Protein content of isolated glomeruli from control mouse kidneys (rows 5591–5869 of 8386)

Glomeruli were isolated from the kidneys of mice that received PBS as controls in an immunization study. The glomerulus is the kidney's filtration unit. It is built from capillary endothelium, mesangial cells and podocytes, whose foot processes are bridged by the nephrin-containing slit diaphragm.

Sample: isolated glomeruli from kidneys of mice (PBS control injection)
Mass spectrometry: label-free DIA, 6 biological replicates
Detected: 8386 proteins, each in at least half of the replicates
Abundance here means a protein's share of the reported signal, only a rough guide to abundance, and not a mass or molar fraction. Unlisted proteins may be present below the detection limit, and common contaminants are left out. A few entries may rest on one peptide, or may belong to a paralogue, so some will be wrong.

| gene | name | amount (ppm) | found in |
| --- | --- | --- | --- |
| Hdac6 | Protein deacetylase HDAC6 | 6.9 | 6/6 |
| Mob1a | MOB kinase activator 1A | 6.9 | 6/6 |
| Ttc38 | Tetratricopeptide repeat protein 38 | 6.9 | 6/6 |
| Fabp7 | Fatty acid-binding protein, brain | 6.9 | 6/6 |
| Mcm6 | DNA replication licensing factor MCM6 | 6.9 | 6/6 |
| Fam76a | Protein FAM76A | 6.9 | 6/6 |
| Snap47 | Synaptosomal-associated protein 47 | 6.9 | 6/6 |
| Fchsd2 | F-BAR and double SH3 domains protein 2 | 6.9 | 6/6 |
| Taf9 | Transcription initiation factor TFIID subunit 9 | 6.9 | 6/6 |
| Mycbp2 | E3 ubiquitin-protein ligase MYCBP2 | 6.9 | 6/6 |
| Ubr1 | E3 ubiquitin-protein ligase UBR1 | 6.9 | 6/6 |
| Cd2bp2 | CD2 antigen cytoplasmic tail-binding protein 2 | 6.9 | 6/6 |
| Scyl3 | Protein-associating with the carboxyl-terminal domain of ezrin | 6.9 | 6/6 |
| Mvb12a | Multivesicular body subunit 12A | 6.9 | 6/6 |
| Ldlr | Low-density lipoprotein receptor | 6.9 | 6/6 |
| Rnf213 | E3 ubiquitin-protein ligase RNF213 | 6.9 | 6/6 |
| Snx13 | Sorting nexin-13 | 6.9 | 6/6 |
| Kdm1a | Lysine-specific histone demethylase 1A | 6.8 | 6/6 |
| Gbp9 | GB1/RHD3-type G domain-containing protein | 6.8 | 6/6 |
| Ablim2 | Actin-binding LIM protein 2 | 6.8 | 6/6 |
| Uba6 | Ubiquitin-like modifier-activating enzyme 6 | 6.8 | 6/6 |
| Ascc3 | Activating signal cointegrator 1 complex subunit 3 | 6.8 | 6/6 |
| Myo9b | Unconventional myosin-IXb | 6.8 | 6/6 |
| Lcmt1 | Leucine carboxyl methyltransferase 1 | 6.8 | 6/6 |
| Rictor | Rapamycin-insensitive companion of mTOR | 6.8 | 6/6 |
| Met | Hepatocyte growth factor receptor | 6.8 | 6/6 |
| Frmd4a | FERM domain-containing protein 4A | 6.8 | 6/6 |
| Hrg | Histidine-rich glycoprotein | 6.8 | 6/6 |
| Klf12 | Krueppel-like factor 12 | 6.8 | 6/6 |
| Itga2b | Integrin alpha-IIb | 6.8 | 6/6 |
| Celsr1 | Cadherin EGF LAG seven-pass G-type receptor 1 | 6.8 | 6/6 |
| Bmp1 | Bone morphogenetic protein 1 | 6.8 | 6/6 |
| Hnmt | Histamine N-methyltransferase | 6.8 | 6/6 |
| Flvcr2 | Choline/ethanolamine transporter FLVCR2 | 6.8 | 6/6 |
| Ctr9 | RNA polymerase-associated protein CTR9 homolog | 6.8 | 6/6 |
| Septin6 | Septin-6 | 6.8 | 6/6 |
| Dcaf13 | DDB1- and CUL4-associated factor 13 | 6.8 | 6/6 |
| Lyrm1 | LYR motif-containing protein 1 | 6.8 | 6/6 |
| Purg | Purine-rich element-binding protein gamma | 6.8 | 6/6 |
| Cby1 | Protein chibby homolog 1 | 6.8 | 6/6 |
| F10 | Coagulation factor X | 6.8 | 5/6 |
| Cluap1 | Clusterin-associated protein 1 | 6.8 | 6/6 |
| Arap2 | Arf-GAP with Rho-GAP domain, ANK repeat and PH domain-containing protein 2 | 6.8 | 6/6 |
| Atpaf2 | ATP synthase mitochondrial F1 complex assembly factor 2 | 6.8 | 6/6 |
| Tmem119 | Transmembrane protein 119 | 6.8 | 6/6 |
| Fam76b | Protein FAM76B | 6.8 | 6/6 |
| Retnlg | Resistin-like gamma | 6.8 | 6/6 |
| Snf8 | Vacuolar-sorting protein SNF8 | 6.8 | 6/6 |
| Sphk2 | Sphingosine kinase 2 | 6.7 | 6/6 |
| Prnp | Major prion protein | 6.7 | 6/6 |
| Bcr | Breakpoint cluster region protein | 6.7 | 6/6 |
| Nip7 | 60S ribosome subunit biogenesis protein NIP7 homolog | 6.7 | 6/6 |
| Zbtb44 | Zinc finger and BTB domain-containing protein 44 | 6.7 | 6/6 |
| Ccdc71 | Coiled-coil domain-containing protein 71 | 6.7 | 6/6 |
| Spata6 | Spermatogenesis-associated protein 6 | 6.7 | 6/6 |
| Ache | Acetylcholinesterase | 6.7 | 6/6 |
| Robo4 | Roundabout homolog 4 | 6.7 | 6/6 |
| Kiaa0319l | Dyslexia-associated protein KIAA0319-like protein | 6.7 | 6/6 |
| Bap1 | Ubiquitin carboxyl-terminal hydrolase BAP1 | 6.7 | 6/6 |
| Fam167b | Protein FAM167B | 6.7 | 6/6 |
| Ddx20 | Probable ATP-dependent RNA helicase DDX20 | 6.7 | 6/6 |
| Slc26a4 | Pendrin | 6.7 | 6/6 |
| Ampd3 | AMP deaminase 3 | 6.7 | 6/6 |
| Usp47 | Ubiquitin carboxyl-terminal hydrolase 47 | 6.7 | 6/6 |
| Afap1l1 | Actin filament-associated protein 1-like 1 | 6.7 | 6/6 |
| Ube2d2b | Ubiquitin-conjugating enzyme E2 D2B | 6.7 | 6/6 |
| Ptn | Pleiotrophin | 6.7 | 6/6 |
| Prkcz | Protein kinase C zeta type | 6.7 | 6/6 |
| Rnf169 | E3 ubiquitin-protein ligase RNF169 | 6.7 | 6/6 |
| Gon7 | EKC/KEOPS complex subunit GON7 | 6.7 | 6/6 |
| Rbck1 | RanBP-type and C3HC4-type zinc finger-containing protein 1 | 6.7 | 6/6 |
| C1qc | Complement C1q subcomponent subunit C | 6.7 | 6/6 |
| Ints11 | Integrator complex subunit 11 | 6.7 | 6/6 |
| Lman2l | VIP36-like protein | 6.7 | 6/6 |
| Mblac2 | Acyl-coenzyme A thioesterase MBLAC2 | 6.7 | 6/6 |
| Ctc1 | CST complex subunit CTC1 | 6.7 | 6/6 |
| Vhl | von Hippel-Lindau disease tumor suppressor | 6.6 | 6/6 |
| Nsun5 | 28S rRNA (cytosine-C(5))-methyltransferase | 6.6 | 6/6 |
| Polr3k | DNA-directed RNA polymerase III subunit RPC10 | 6.6 | 6/6 |
| Gbp7 | Guanylate-binding protein 7 | 6.6 | 6/6 |
| Casp7 | Caspase-7 | 6.6 | 6/6 |
| Kng1 | Kininogen-1 | 6.6 | 6/6 |
| Cst6 | Cystatin domain-containing protein | 6.6 | 6/6 |
| Heatr3 | HEAT repeat-containing protein 3 | 6.6 | 6/6 |
| Slc9a3 | Sodium/hydrogen exchanger 3 | 6.6 | 6/6 |
| Sh3kbp1 | SH3 domain-containing kinase-binding protein 1 | 6.6 | 6/6 |
| AI182371 | Anaphylatoxin-like domain-containing protein | 6.6 | 6/6 |
| Srxn1 | Sulfiredoxin-1 | 6.6 | 6/6 |
| Mrpl27 | Large ribosomal subunit protein bL27m | 6.6 | 6/6 |
| Ppcs | Phosphopantothenate--cysteine ligase | 6.6 | 6/6 |
| Hnf4a | Hepatocyte nuclear factor 4-alpha | 6.6 | 6/6 |
| Slc2a1 | Solute carrier family 2, facilitated glucose transporter member 1 | 6.6 | 6/6 |
| Mospd2 | Motile sperm domain-containing protein 2 | 6.6 | 6/6 |
| Mrpl52 | Large ribosomal subunit protein mL52 | 6.6 | 6/6 |
| Wdr44 | WD repeat-containing protein 44 | 6.6 | 6/6 |
| Dgcr8 | Microprocessor complex subunit DGCR8 | 6.6 | 6/6 |
| Agl | 4-alpha-glucanotransferase | 6.6 | 6/6 |
| Nucks1 | Nuclear ubiquitous casein and cyclin-dependent kinase substrate 1 | 6.6 | 6/6 |
| Wipi2 | WD repeat domain phosphoinositide-interacting protein 2 | 6.6 | 6/6 |
| Prom2 | Prominin-2 | 6.6 | 6/6 |
| Ogfr | Opioid growth factor receptor | 6.6 | 6/6 |
| Ipo4 | Importin-4 | 6.6 | 6/6 |
| Minpp1 | Multiple inositol polyphosphate phosphatase 1 | 6.6 | 6/6 |
| Fpgs | Folylpolyglutamate synthase, mitochondrial | 6.5 | 6/6 |
| Tnrc6c | Trinucleotide repeat-containing gene 6C protein | 6.5 | 6/6 |
| Sil1 | Nucleotide exchange factor SIL1 | 6.5 | 6/6 |
| Scyl2 | SCY1-like protein 2 | 6.5 | 6/6 |
| Gpkow | G-patch domain and KOW motifs-containing protein | 6.5 | 6/6 |
| Ankrd54 | Ankyrin repeat domain-containing protein 54 | 6.5 | 6/6 |
| Lrp10 | Low-density lipoprotein receptor-related protein 10 | 6.5 | 6/6 |
| H60b | Histocompatibility antigen 60b | 6.5 | 6/6 |
| Irf2 | Interferon regulatory factor 2 | 6.5 | 6/6 |
| Elp4 | Elongator complex protein 4 | 6.5 | 6/6 |
| Clcn4 | H(+)/Cl(-) exchange transporter 4 | 6.5 | 6/6 |
| Ccdc50 | Coiled-coil domain-containing protein 50 | 6.5 | 6/6 |
| Arid4a | AT-rich interactive domain-containing protein 4A | 6.5 | 6/6 |
| Tsr1 | Pre-rRNA-processing protein TSR1 homolog | 6.5 | 6/6 |
| Rab22a | Ras-related protein Rab-22A | 6.5 | 6/6 |
| Thumpd1 | THUMP domain-containing protein 1 | 6.5 | 6/6 |
| Cyp2j11 | Cytochrome P450, family 2, subfamily j, polypeptide 11 | 6.5 | 6/6 |
| Rpp30 | Ribonuclease P protein subunit p30 | 6.5 | 6/6 |
| Scrn3 | Secernin-3 | 6.5 | 6/6 |
| Sms | Spermine synthase | 6.5 | 6/6 |
| Rnf113a2 | Ring finger protein 113A2 | 6.5 | 6/6 |
| Ciao2a | Cytosolic iron-sulfur assembly component 2A | 6.5 | 6/6 |
| Maob | Amine oxidase [flavin-containing] B | 6.5 | 6/6 |
| Lsp1 | Lymphocyte-specific protein 1 | 6.5 | 6/6 |
| Arhgap10 | Rho GTPase-activating protein 10 | 6.5 | 6/6 |
| Cmss1 | Protein CMSS1 | 6.5 | 6/6 |
| Vkorc1 | Vitamin K epoxide reductase complex subunit 1 | 6.5 | 6/6 |
| Fam98c | Family with sequence similarity 98, member C | 6.5 | 6/6 |
| Tie1 | Tyrosine-protein kinase receptor Tie-1 | 6.5 | 6/6 |
| Pvr | Poliovirus receptor | 6.5 | 6/6 |
| Mrfap1 | MORF4 family-associated protein 1 | 6.4 | 6/6 |
| Celf2 | CUGBP Elav-like family member 2 | 6.4 | 6/6 |
| Gm16286 | N-acetyltransferase domain-containing protein | 6.4 | 6/6 |
| Med10 | Mediator of RNA polymerase II transcription subunit 10 | 6.4 | 6/6 |
| Gfod1 | Glucose-fructose oxidoreductase domain-containing protein 1 | 6.4 | 6/6 |
| Atg3 | Ubiquitin-like-conjugating enzyme ATG3 | 6.4 | 6/6 |
| Ushbp1 | Harmonin-binding protein USHBP1 | 6.4 | 6/6 |
| Ppp2r2a | Serine/threonine-protein phosphatase 2A 55 kDa regulatory subunit B alpha isoform | 6.4 | 6/6 |
| Impact | Protein IMPACT | 6.4 | 6/6 |
| Cnksr3 | Connector enhancer of kinase suppressor of ras 3 | 6.4 | 6/6 |
| Habp4 | Intracellular hyaluronan-binding protein 4 | 6.4 | 6/6 |
| Uroc1 | Urocanate hydratase | 6.4 | 6/6 |
| Pex12 | Peroxisome assembly protein 12 | 6.4 | 6/6 |
| Avl9 | Late secretory pathway protein AVL9 homolog | 6.4 | 6/6 |
| Slit3 | Slit homolog 3 protein | 6.4 | 6/6 |
| Pex16 | Peroxisomal membrane protein PEX16 | 6.4 | 6/6 |
| Hbq1b | GLOBIN domain-containing protein | 6.4 | 6/6 |
| Zdhhc13 | Palmitoyltransferase ZDHHC13 | 6.4 | 6/6 |
| Tbck | TBC domain-containing protein kinase-like protein | 6.4 | 6/6 |
| Cul5 | Cullin-5 | 6.4 | 6/6 |
| Slc6a9 | Sodium- and chloride-dependent glycine transporter 1 | 6.4 | 6/6 |
| Casp9 | Caspase-9 | 6.4 | 6/6 |
| Ctdspl2 | CTD small phosphatase-like protein 2 | 6.4 | 6/6 |
| Nedd1 | Protein NEDD1 | 6.4 | 6/6 |
| Cfap20 | Cilia- and flagella-associated protein 20 | 6.4 | 6/6 |
| Myo10 | Unconventional myosin-X | 6.4 | 6/6 |
| Htatip2 | Protein HTATIP2 | 6.4 | 6/6 |
| Med4 | Mediator of RNA polymerase II transcription subunit 4 | 6.4 | 6/6 |
| Mrpl48 | Large ribosomal subunit protein mL48 | 6.4 | 6/6 |
| Apoc2 | Apolipoprotein C-II | 6.4 | 6/6 |
| Plekha1 | Pleckstrin homology domain-containing family A member 1 | 6.4 | 6/6 |
| Ep300 | Histone acetyltransferase p300 | 6.4 | 6/6 |
| Urah | 5-hydroxyisourate hydrolase | 6.4 | 6/6 |
| Rab27a | Ras-related protein Rab-27A | 6.3 | 6/6 |
| Tmod1 | Tropomodulin-1 | 6.3 | 6/6 |
| Tbc1d22a | TBC1 domain family member 22A | 6.3 | 6/6 |
| Cables2 | CDK5 and ABL1 enzyme substrate 2 | 6.3 | 6/6 |
| Glcci1 | Glucocorticoid-induced transcript 1 protein | 6.3 | 6/6 |
| R3hdm1 | R3H domain-containing 1 | 6.3 | 6/6 |
| Rfc3 | Replication factor C subunit 3 | 6.3 | 6/6 |
| Nat2 | Arylamine N-acetyltransferase 2 | 6.3 | 6/6 |
| Hgsnat | Heparan-alpha-glucosaminide N-acetyltransferase | 6.3 | 6/6 |
| Chic2 | Cysteine-rich hydrophobic domain-containing protein 2 | 6.3 | 6/6 |
| Fam89b | Leucine repeat adapter protein 25 | 6.3 | 6/6 |
| Btd | Biotinidase | 6.3 | 6/6 |
| Ccnk | Cyclin-K | 6.3 | 6/6 |
| Prr15l | Proline-rich protein 15-like protein | 6.3 | 6/6 |
| Dnajc30 | DnaJ homolog subfamily C member 30, mitochondrial | 6.3 | 6/6 |
| H1f10 | H15 domain-containing protein | 6.3 | 6/6 |
| Tnk2 | Activated CDC42 kinase 1 | 6.3 | 6/6 |
| Nhsl1 | NHS-like protein 1 | 6.3 | 6/6 |
| Senp1 | Sentrin-specific protease 1 | 6.3 | 6/6 |
| Atat1 | Alpha-tubulin N-acetyltransferase 1 | 6.3 | 6/6 |
| Osbp2 | Oxysterol-binding protein 2 | 6.3 | 6/6 |
| Ncoa7 | Nuclear receptor coactivator 7 | 6.3 | 6/6 |
| Exoc3l1 | Exocyst complex component 3-like protein | 6.3 | 6/6 |
| Enpp6 | Glycerophosphocholine cholinephosphodiesterase ENPP6 | 6.3 | 6/6 |
| F3 | Tissue factor | 6.3 | 6/6 |
| Pde4c | 3',5'-cyclic-AMP phosphodiesterase 4C | 6.3 | 6/6 |
| Lipt1 | Lipoyl amidotransferase LIPT1, mitochondrial | 6.3 | 6/6 |
| Tut1 | Speckle targeted PIP5K1A-regulated poly(A) polymerase | 6.3 | 6/6 |
| Nqo1 | NAD(P)H dehydrogenase [quinone] 1 | 6.3 | 6/6 |
| Bcl9l | B-cell CLL/lymphoma 9-like protein | 6.3 | 6/6 |
| Hm13 | Signal peptide peptidase | 6.2 | 6/6 |
| Axl | Tyrosine-protein kinase receptor UFO | 6.2 | 6/6 |
| Tmsb15b1 | Thymosin beta | 6.2 | 5/6 |
| Ppip5k1 | Inositol hexakisphosphate and diphosphoinositol-pentakisphosphate kinase 1 | 6.2 | 6/6 |
| Nol7 | U3 small nucleolar RNA-associated protein NOL7 | 6.2 | 6/6 |
| Pwp2 | Periodic tryptophan protein 2 homolog | 6.2 | 6/6 |
| Plch1 | 1-phosphatidylinositol 4,5-bisphosphate phosphodiesterase eta-1 | 6.2 | 6/6 |
| Zhx1 | Zinc fingers and homeoboxes protein 1 | 6.2 | 6/6 |
| Phf14 | PHD finger protein 14 | 6.2 | 6/6 |
| Dpp9 | Dipeptidyl peptidase 9 | 6.2 | 6/6 |
| Napsa | Napsin-A | 6.2 | 6/6 |
| Npr2 | Atrial natriuretic peptide receptor 2 | 6.2 | 6/6 |
| Bhmt2 | S-methylmethionine--homocysteine S-methyltransferase BHMT2 | 6.2 | 6/6 |
| Tfb2m | Dimethyladenosine transferase 2, mitochondrial | 6.2 | 6/6 |
| Virma | Protein virilizer homolog | 6.2 | 6/6 |
| Matn2 | Matrilin-2 | 6.2 | 5/6 |
| Camlg | Guided entry of tail-anchored proteins factor CAMLG | 6.2 | 6/6 |
| Grk2 | Beta-adrenergic receptor kinase 1 | 6.2 | 6/6 |
| Plcb4 | 1-phosphatidylinositol 4,5-bisphosphate phosphodiesterase | 6.2 | 6/6 |
| Aqp3 | Aquaporin-3 | 6.2 | 6/6 |
| Cct6b | T-complex protein 1 subunit zeta-2 | 6.2 | 6/6 |
| Srd5a3 | Polyprenal reductase | 6.2 | 6/6 |
| Tjp3 | Tight junction protein ZO-3 | 6.2 | 6/6 |
| Pla2g15 | Lysosomal phospholipase A and acyltransferase | 6.2 | 6/6 |
| Pmvk | Phosphomevalonate kinase | 6.2 | 6/6 |
| Retreg2 | Reticulophagy regulator 2 | 6.2 | 6/6 |
| Ggh | Gamma-glutamyl hydrolase | 6.2 | 6/6 |
| Hsd17b7 | 3-keto-steroid reductase/17-beta-hydroxysteroid dehydrogenase 7 | 6.2 | 6/6 |
| Tbp/Tbpl2 | TATA-box-binding protein | 6.2 | 6/6 |
| LRWD1 | Leucine-rich repeat and WD repeat-containing protein 1 | 6.2 | 6/6 |
| Pin4 | Peptidyl-prolyl cis-trans isomerase NIMA-interacting 4 | 6.2 | 6/6 |
| Nbea | Neurobeachin | 6.2 | 6/6 |
| Ascc1 | Activating signal cointegrator 1 complex subunit 1 | 6.2 | 6/6 |
| Rusc2 | AP-4 complex accessory subunit RUSC2 | 6.2 | 6/6 |
| Pdgfra | Platelet-derived growth factor receptor alpha | 6.2 | 6/6 |
| Ces3a | Carboxylesterase 3A | 6.2 | 5/6 |
| Acot11 | Acyl-coenzyme A thioesterase 11 | 6.2 | 6/6 |
| 2310061I04Rik | RIKEN cDNA 2310061I04 gene | 6.2 | 6/6 |
| Ccnt2 | Cyclin-T2 | 6.2 | 6/6 |
| Gprc5a | Retinoic acid-induced protein 3 | 6.2 | 6/6 |
| Fkbp11 | Peptidyl-prolyl cis-trans isomerase FKBP11 | 6.2 | 6/6 |
| Prg2 | Bone marrow proteoglycan | 6.2 | 6/6 |
| Znf768 | Zinc finger protein 768 | 6.2 | 6/6 |
| Dmxl1 | DmX-like protein 1 | 6.2 | 6/6 |
| Bpnt2 | Golgi-resident adenosine 3',5'-bisphosphate 3'-phosphatase | 6.2 | 6/6 |
| Mtmr3 | Phosphatidylinositol-3,5-bisphosphate 3-phosphatase MTMR3 | 6.1 | 6/6 |
| Kct2 | Keratinocyte-associated transmembrane protein 2 | 6.1 | 5/6 |
| Trmt1l | tRNA (guanine(27)-N(2))-dimethyltransferase | 6.1 | 6/6 |
| Synrg | Synergin gamma | 6.1 | 6/6 |
| Mvk | Mevalonate kinase | 6.1 | 6/6 |
| Phax | Phosphorylated adapter RNA export protein | 6.1 | 6/6 |
| Isg20l2 | Interferon-stimulated 20 kDa exonuclease-like 2 | 6.1 | 6/6 |
| Slc39a6 | Zinc transporter ZIP6 | 6.1 | 6/6 |
| Hcfc2 | Host cell factor 2 | 6.1 | 6/6 |
| Sostdc1 | Sclerostin domain-containing protein 1 | 6.1 | 5/6 |
| Prdm2 | PR domain-containing 2, with ZNF domain | 6.1 | 6/6 |
| Fbxo30 | F-box only protein 30 | 6.1 | 6/6 |
| Arl6ip5 | PRA1 family protein 3 | 6.1 | 6/6 |
| Sgsh | Heparan N-sulfatase | 6.1 | 6/6 |
| Tmem165 | Putative divalent cation/proton antiporter TMEM165 | 6.1 | 6/6 |
| Micu3 | Calcium uptake protein 3, mitochondrial | 6.1 | 6/6 |
| Rfc1 | Replication factor C subunit 1 | 6.1 | 6/6 |
| Prorp | Mitochondrial ribonuclease P catalytic subunit | 6.1 | 6/6 |
| Pdcd7 | Programmed cell death protein 7 | 6.1 | 6/6 |
| Evl | Ena/VASP-like protein | 6.1 | 6/6 |
| Hdac7 | Histone deacetylase 7 | 6.1 | 6/6 |
| Cbll1 | E3 ubiquitin-protein ligase Hakai | 6.1 | 6/6 |
| Naaa | N-acylethanolamine-hydrolyzing acid amidase | 6.1 | 6/6 |
| Sik3 | Serine/threonine-protein kinase SIK3 | 6.1 | 6/6 |
| MGI:1913964 | UPF0547 protein C16orf87 homolog | 6.1 | 6/6 |
| Npy | Pro-neuropeptide Y | 6.1 | 6/6 |
| Cdk13 | Cyclin-dependent kinase 13 | 6.1 | 6/6 |
| Rftn2 | Raftlin-2 | 6.1 | 6/6 |
| Ntn1 | Netrin-1 | 6.1 | 6/6 |
| Kiaa1671 | Uncharacterized protein KIAA1671 | 6.1 | 6/6 |
| Smn1 | Survival motor neuron protein | 6.1 | 6/6 |
| ENSMUSG00000076940 | Immunoglobulin lambda variable 2 | 6.1 | 5/6 |
| Ppp2r5b | Serine/threonine-protein phosphatase 2A 56 kDa regulatory subunit beta isoform | 6.1 | 4/6 |
| Fam228a | Protein FAM228A | 6 | 6/6 |
| Pear1 | Platelet endothelial aggregation receptor 1 | 6 | 6/6 |
| Uros | Uroporphyrinogen-III synthase | 6 | 6/6 |
| Emsy | BRCA2-interacting transcriptional repressor EMSY | 6 | 6/6 |
| Flt4 | Vascular endothelial growth factor receptor 3 | 6 | 6/6 |